**cobP (Bifunctional adenosylcobalamin biosynthesis protein CobP), Pseudomonas aeruginosa**

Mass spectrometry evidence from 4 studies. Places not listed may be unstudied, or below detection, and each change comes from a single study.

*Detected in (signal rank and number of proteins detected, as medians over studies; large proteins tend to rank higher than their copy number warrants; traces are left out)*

* pellicle biofilm  rank 670 of 1800 (1 study)
* cultured cells  rank 1900 of 4000 (2 studies, 1800 to 2000)

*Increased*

* nutrient-replete growth vs 48 h nitrogen starvation — Pseudomonas aeruginosa UCBPP-PA14 cells in MOPS minimal medium — 4.1x (n=4)